**SH3GL2 (SH3 domain containing GRB2 like 2, endophilin A1), Macaca mulatta**

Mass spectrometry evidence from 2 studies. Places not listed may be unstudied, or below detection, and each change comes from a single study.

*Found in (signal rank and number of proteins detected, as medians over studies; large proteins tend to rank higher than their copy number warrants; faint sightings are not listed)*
- supramarginal gyrus: #270 of 6200 (1 study)
- superior temporal gyrus: #280 of 6000 (1 study)
- frontal pole: #300 of 6000 (1 study)
- entorhinal cortex: #150 of 1300 (1 study)
- primary visual cortex: #150 of 1200 (1 study)
- hippocampus: #420 of 5800 (1 study)
- dorsolateral prefrontal cortex: #180 of 1100 (1 study)
- hypothalamus: #810 of 6100 (1 study)
- pituitary gland: #2900 of 7200 (1 study)
- pancreas: #3400 of 5300 (1 study)
- adrenal gland: #4100 of 7100 (1 study)